acnA (Aconitate hydratase), Acinetobacter baumannii [D0CAB6]

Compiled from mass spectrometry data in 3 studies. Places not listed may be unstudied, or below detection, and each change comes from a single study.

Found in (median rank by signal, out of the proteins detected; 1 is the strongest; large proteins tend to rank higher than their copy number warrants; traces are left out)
- cultured cells; no. 170 of 1800 (3 studies, 140 to 220)

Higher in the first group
- xanthocillin X-resistant mutants vs wild type, in Acinetobacter baumannii ATCC 19606 cells: 1.5x (n=4)

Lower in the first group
- xanthocillin X vs DMSO, in Acinetobacter baumannii ATCC 19606 cells: 1.6x (n=4)